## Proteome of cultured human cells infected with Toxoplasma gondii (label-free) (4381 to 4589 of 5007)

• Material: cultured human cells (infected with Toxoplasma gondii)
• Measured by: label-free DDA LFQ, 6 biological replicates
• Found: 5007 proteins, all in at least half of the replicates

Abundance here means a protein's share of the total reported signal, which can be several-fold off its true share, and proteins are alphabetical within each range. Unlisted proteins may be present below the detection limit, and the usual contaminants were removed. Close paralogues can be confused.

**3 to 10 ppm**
• ABCC1 Multidrug resistance-associated protein 1 from Homo sapiens
• ABI2 Abl interactor 2 from Homo sapiens
• ABL2 Tyrosine-protein kinase ABL2 from Homo sapiens
• ACD Adrenocortical dysplasia protein homolog from Homo sapiens
• ACOX1 Peroxisomal acyl-coenzyme A oxidase 1 from Homo sapiens
• ACP2 Lysosomal acid phosphatase from Homo sapiens
• AFF4 AF4/FMR2 family member 4 from Homo sapiens
• AKAP9 A-kinase anchor protein 9 from Homo sapiens
• AMFR E3 ubiquitin-protein ligase AMFR from Homo sapiens
• ANKRD28 Serine/threonine-protein phosphatase 6 regulatory ankyrin repeat subunit A from Homo sapiens
• ARHGAP1 Rho GTPase-activating protein 1 from Homo sapiens
• ARID3A AT-rich interactive domain-containing protein 3A from Homo sapiens
• ARK2N Protein ARK2N from Homo sapiens
• ATF3 Cyclic AMP-dependent transcription factor ATF-3 from Homo sapiens
• ATG7 Ubiquitin-like modifier-activating enzyme ATG7 from Homo sapiens
• BABAM2 BRISC and BRCA1-A complex member 2 from Homo sapiens
• BCAT2 Branched-chain-amino-acid aminotransferase, mitochondrial from Homo sapiens
• BCL10 B-cell lymphoma/leukemia 10 from Homo sapiens
• C1D Nuclear nucleic acid-binding protein C1D from Homo sapiens
• C1orf198 Uncharacterized protein C1orf198 from Homo sapiens
• CAMSAP3 Calmodulin-regulated spectrin-associated protein 3 from Homo sapiens
• CBLL1 E3 ubiquitin-protein ligase Hakai from Homo sapiens
• CDC23 Cell division cycle protein 23 homolog from Homo sapiens
• CDC42BPB Serine/threonine-protein kinase MRCK beta from Homo sapiens
• CDKN2AIPNL CDKN2AIP N-terminal-like protein from Homo sapiens
• CFAP36 Cilia- and flagella-associated protein 36 from Homo sapiens
• CHCHD10 Coiled-coil-helix-coiled-coil-helix domain-containing protein 10, mitochondrial from Homo sapiens
• CHURC1 Protein Churchill from Homo sapiens
• CLIP1 CAP-Gly domain-containing linker protein 1 from Homo sapiens
• COG2 Conserved oligomeric Golgi complex subunit 2 from Homo sapiens
• COMMD2 COMM domain-containing protein 2 from Homo sapiens
• COMMD6 COMM domain-containing protein 6 from Homo sapiens
• COPS7B COP9 signalosome complex subunit 7b from Homo sapiens
• CTDP1 RNA polymerase II subunit A C-terminal domain phosphatase from Homo sapiens
• CUL4A Cullin-4A from Homo sapiens
• DCK Deoxycytidine kinase from Homo sapiens
• DDAH2 Putative hydrolase DDAH2 from Homo sapiens
• DHPS Deoxyhypusine synthase from Homo sapiens
• DHRS7B Dehydrogenase/reductase SDR family member 7B from Homo sapiens
• DHX57 Putative ATP-dependent RNA helicase DHX57 from Homo sapiens
• DIAPH3 Protein diaphanous homolog 3 from Homo sapiens
• DNAJC21 DnaJ homolog subfamily C member 21 from Homo sapiens
• DNTTIP1 Deoxynucleotidyltransferase terminal-interacting protein 1 from Homo sapiens
• DUS2 tRNA-dihydrouridine(20) synthase [NAD(P)+]-like from Homo sapiens
• ECD Protein ecdysoneless homolog from Homo sapiens
• ECT2 Protein ECT2 from Homo sapiens
• ELL RNA polymerase II elongation factor ELL from Homo sapiens
• ELP3 Elongator complex protein 3 from Homo sapiens
• EMC6 ER membrane protein complex subunit 6 from Homo sapiens
• ERI1 3'-5' exoribonuclease 1 from Homo sapiens
• EXOC2 Exocyst complex component 2 from Homo sapiens
• FBRS Probable fibrosin-1 from Homo sapiens
• FMC1 Protein FMC1 homolog from Homo sapiens
• FNBP1 Formin-binding protein 1 from Homo sapiens
• FNDC3A Fibronectin type-III domain-containing protein 3A from Homo sapiens
• FTSJ1 tRNA (cytidine(32)/guanosine(34)-2'-O)-methyltransferase from Homo sapiens
• GAN Gigaxonin from Homo sapiens
• GCC1 GRIP and coiled-coil domain-containing protein 1 from Homo sapiens
• GEMIN8 Gem-associated protein 8 from Homo sapiens
• GGA2 ADP-ribosylation factor-binding protein GGA2 from Homo sapiens
• GNAI1 Guanine nucleotide-binding protein G(i) subunit alpha-1 from Homo sapiens
• GNB1L Guanine nucleotide-binding protein subunit beta-like protein 1 from Homo sapiens
• GPD1L Glycerol-3-phosphate dehydrogenase 1-like protein from Homo sapiens
• GPRIN1 G protein-regulated inducer of neurite outgrowth 1 from Homo sapiens
• GPSM1 G-protein-signaling modulator 1 from Homo sapiens
• H1-5 Histone H1.5 from Homo sapiens
• HEXA Beta-hexosaminidase subunit alpha from Homo sapiens
• INIP SOSS complex subunit C from Homo sapiens
• ISCA1 Iron-sulfur cluster assembly 1 homolog, mitochondrial from Homo sapiens
• ITSN2 Intersectin-2 from Homo sapiens
• JPH1 Junctophilin-1 from Homo sapiens
• KIAA2013 Uncharacterized protein KIAA2013 from Homo sapiens
• KLRG2 Killer cell lectin-like receptor subfamily G member 2 from Homo sapiens
• LANCL1 Glutathione S-transferase LANCL1 from Homo sapiens
• LCMT2 tRNA wybutosine-synthesizing protein 4 from Homo sapiens
• LNPK Endoplasmic reticulum junction formation protein lunapark from Homo sapiens
• LPCAT1 Lysophosphatidylcholine acyltransferase 1 from Homo sapiens
• MED11 Mediator of RNA polymerase II transcription subunit 11 from Homo sapiens
• MED8 Mediator of RNA polymerase II transcription subunit 8 from Homo sapiens
• MEMO1 Protein MEMO1 from Homo sapiens
• METTL15 12S rRNA N(4)-cytidine methyltransferase METTL15 from Homo sapiens
• MINPP1 Multiple inositol polyphosphate phosphatase 1 from Homo sapiens
• MLST8 Target of rapamycin complex subunit LST8 from Homo sapiens
• MMS19 MMS19 nucleotide excision repair protein homolog from Homo sapiens
• MOCS3 Adenylyltransferase and sulfurtransferase MOCS3 from Homo sapiens
• MRPS18C Small ribosomal subunit protein bS18m from Homo sapiens
• MTFP1 Mitochondrial fission process protein 1 from Homo sapiens
• MTRES1 Mitochondrial transcription rescue factor 1 from Homo sapiens
• MTUS2 Microtubule-associated tumor suppressor candidate 2 from Homo sapiens
• MZT2A Mitotic-spindle organizing protein 2A from Homo sapiens
• NEDD1 Protein NEDD1 from Homo sapiens
• NIT1 Deaminated glutathione amidase from Homo sapiens
• NRBP1 Nuclear receptor-binding protein from Homo sapiens
• NT5C 5'(3')-deoxyribonucleotidase, cytosolic type from Homo sapiens
• NT5C2 Cytosolic purine 5'-nucleotidase from Homo sapiens
• NT5C3B 7-methylguanosine phosphate-specific 5'-nucleotidase from Homo sapiens
• NUDCD1 NudC domain-containing protein 1 from Homo sapiens
• NUDT12 NAD-capped RNA hydrolase NUDT12 from Homo sapiens
• NUDT2 Bis(5'-nucleosyl)-tetraphosphatase [asymmetrical] from Homo sapiens
• OS9 Protein OS-9 from Homo sapiens
• OSBPL3 Oxysterol-binding protein-related protein 3 from Homo sapiens
• OXLD1 Oxidoreductase-like domain-containing protein 1 from Homo sapiens
• PAK1 Serine/threonine-protein kinase PAK 1 from Homo sapiens
• PALM2AKAP2 PALM2-AKAP2 fusion protein from Homo sapiens
• PARD3 Partitioning defective 3 homolog from Homo sapiens
• PARG Poly(ADP-ribose) glycohydrolase from Homo sapiens
• PAXX Protein PAXX from Homo sapiens
• PHACTR4 Phosphatase and actin regulator 4 from Homo sapiens
• PKMYT1 Membrane-associated tyrosine- and threonine-specific cdc2-inhibitory kinase from Homo sapiens
• PKP2 Plakophilin-2 from Homo sapiens
• PLCB3 1-phosphatidylinositol 4,5-bisphosphate phosphodiesterase beta-3 from Homo sapiens
• POLR3G DNA-directed RNA polymerase III subunit RPC7 from Homo sapiens
• PON2 Serum paraoxonase/arylesterase 2 from Homo sapiens
• PPP2CB Serine/threonine-protein phosphatase 2A catalytic subunit beta isoform from Homo sapiens
• PPP4R1 Serine/threonine-protein phosphatase 4 regulatory subunit 1 from Homo sapiens
• PRKAB1 5'-AMP-activated protein kinase subunit beta-1 from Homo sapiens
• PTOV1 Prostate tumor-overexpressed gene 1 protein from Homo sapiens
• PUM2 Pumilio homolog 2 from Homo sapiens
• QNG1 Queuosine 5'-phosphate N-glycosylase/hydrolase from Homo sapiens
• RABAC1 Prenylated Rab acceptor protein 1 from Homo sapiens
• RAD54L2 Helicase ARIP4 from Homo sapiens
• RALGAPB Ral GTPase-activating protein subunit beta from Homo sapiens
• RANBP10 Ran-binding protein 10 from Homo sapiens
• RBMX2 RNA-binding motif protein, X-linked 2 from Homo sapiens
• RSBN1L Lysine-specific demethylase RSBN1L from Homo sapiens
• RSU1 Ras suppressor protein 1 from Homo sapiens
• RWDD4 RWD domain-containing protein 4 from Homo sapiens
• SALL2 Sal-like protein 2 from Homo sapiens
• SCLY Selenocysteine lyase from Homo sapiens
• SCRN2 Secernin-2 from Homo sapiens
• SEM1 26S proteasome complex subunit SEM1 from Homo sapiens
• SLC12A9 Solute carrier family 12 member 9 from Homo sapiens
• SMAP2 Stromal membrane-associated protein 2 from Homo sapiens
• SRR Serine racemase from Homo sapiens
• STXBP4 Syntaxin-binding protein 4 from Homo sapiens
• SUN1 SUN domain-containing protein 1 from Homo sapiens
• TADA3 Transcriptional adapter 3 from Homo sapiens
• TAF12 Transcription initiation factor TFIID subunit 12 from Homo sapiens
• TAF6 Transcription initiation factor TFIID subunit 6 from Homo sapiens
• TASOR2 Protein TASOR 2 from Homo sapiens
• TATDN3 Deoxyribonuclease TATDN3 from Homo sapiens
• TBCC Tubulin-specific chaperone C from Homo sapiens
• TDRD3 Tudor domain-containing protein 3 from Homo sapiens
• TFDP1 Transcription factor Dp-1 from Homo sapiens
• TGGT1_201380 chorismate synthase from Toxoplasma gondii
• TGGT1_202770 RNA recognition motif-containing protein from Toxoplasma gondii
• TGGT1_205580 Nuclear factor NF4 from Toxoplasma gondii
• TGGT1_209260 Putative cytochrome c oxidase subunit from Toxoplasma gondii
• TGGT1_209720 TMEM205-like domain-containing protein from Toxoplasma gondii
• TGGT1_215260 Carbamoylphosphate synthetase from Toxoplasma gondii
• TGGT1_216450 Proteasome subunit alpha type from Toxoplasma gondii
• TGGT1_222840 Ser/Thr phosphatase family protein from Toxoplasma gondii
• TGGT1_223390 Putative activating signal cointegrator 1 complex subunit 3 family 1 ASCC3L1 from Toxoplasma gondii
• TGGT1_225160 Transmembrane protein from Toxoplasma gondii
• TGGT1_228490 P21-carboxy-terminal region-binding protein from Toxoplasma gondii
• TGGT1_229000 Kelch repeat-containing protein from Toxoplasma gondii
• TGGT1_230160 RRM domain-containing protein from Toxoplasma gondii
• TGGT1_231910 ATP synthase subunit gamma, mitochondrial from Toxoplasma gondii
• TGGT1_234420 ATPase, AAA family protein from Toxoplasma gondii
• TGGT1_235340 Uncharacterized protein from Toxoplasma gondii
• TGGT1_235690 Uncharacterized protein from Toxoplasma gondii
• TGGT1_237250 GOLD domain-containing protein from Toxoplasma gondii
• TGGT1_239010 Uncharacterized protein from Toxoplasma gondii
• TGGT1_240860 Acyltransferase domain-containing protein from Toxoplasma gondii
• TGGT1_240870 AP complex subunit beta from Toxoplasma gondii
• TGGT1_243580 Putative Hit family protein involved in cell-cycle regulation from Toxoplasma gondii
• TGGT1_243800 Putative long-chain fatty acid CoA ligase from Toxoplasma gondii
• TGGT1_243910 Cof family hydrolase subfamily protein from Toxoplasma gondii
• TGGT1_244200 2-oxoglutarate dehydrogenase, mitochondrial from Toxoplasma gondii
• TGGT1_245450 Uncharacterized protein from Toxoplasma gondii
• TGGT1_246100 Putative phosducin from Toxoplasma gondii
• TGGT1_246580 Transmembrane protein from Toxoplasma gondii
• TGGT1_250820 Uncharacterized protein from Toxoplasma gondii
• TGGT1_260600 Pumilio-family RNA binding repeat-containing protein from Toxoplasma gondii
• TGGT1_261750 Rhoptry neck protein RON10 from Toxoplasma gondii
• TGGT1_263580 Bromodomain-containing protein from Toxoplasma gondii
• TGGT1_267420 Putative mago nashi family protein 2 from Toxoplasma gondii
• TGGT1_269250 Mov34/MPN/PAD-1 family protein from Toxoplasma gondii
• TGGT1_283780 Glucose-6-phosphate isomerase from Toxoplasma gondii
• TGGT1_290005 Putative proteasome subunit beta type 1 from Toxoplasma gondii
• TGGT1_295340 UV excision repair protein RAD23 from Toxoplasma gondii
• TGGT1_295360 Inner membrane complex protein 18 from Toxoplasma gondii
• TGGT1_297070 Alpha-carbonic anhydrase domain-containing protein from Toxoplasma gondii
• TGGT1_297970 aspartyl aminopeptidase from Toxoplasma gondii
• TGGT1_298970 LSM3, U6 small nuclear RNA associated isoform 2 family protein from Toxoplasma gondii
• TGGT1_306390 Uncharacterized protein from Toxoplasma gondii
• TGGT1_309760 Uncharacterized protein from Toxoplasma gondii
• TGGT1_310050 RNA recognition motif-containing protein from Toxoplasma gondii
• TGGT1_318525 Uncharacterized protein from Toxoplasma gondii
• TGGT1_411630 protein disulfide-isomerase from Toxoplasma gondii
• TNRC6B Trinucleotide repeat-containing gene 6B protein from Homo sapiens
• TRUB2 Pseudouridylate synthase TRUB2, mitochondrial from Homo sapiens
• UBAC1 Ubiquitin-associated domain-containing protein 1 from Homo sapiens
• UBL7 Ubiquitin-like protein 7 from Homo sapiens
• UQCC3 Ubiquinol-cytochrome-c reductase complex assembly factor 3 from Homo sapiens
• USP1 Ubiquitin carboxyl-terminal hydrolase 1 from Homo sapiens
• VMA12 Vacuolar ATPase assembly protein VMA12 from Homo sapiens
• VPS36 Vacuolar protein-sorting-associated protein 36 from Homo sapiens
• VPS37B Vacuolar protein sorting-associated protein 37B from Homo sapiens
• WASF1 Actin-binding protein WASF1 from Homo sapiens
• WDR54 WD repeat-containing protein 54 from Homo sapiens
• WDR91 WD repeat-containing protein 91 from Homo sapiens
• WNK2 Serine/threonine-protein kinase WNK2 from Homo sapiens
• ZMYND8 MYND-type zinc finger-containing chromatin reader ZMYND8 from Homo sapiens
• ZNF330 Zinc finger protein 330 from Homo sapiens
• ZNF687 Zinc finger protein 687 from Homo sapiens
• ZNF703 Zinc finger protein 703 from Homo sapiens
• ZNF706 Zinc finger protein 706 from Homo sapiens
• ZNHIT3 Zinc finger HIT domain-containing protein 3 from Homo sapiens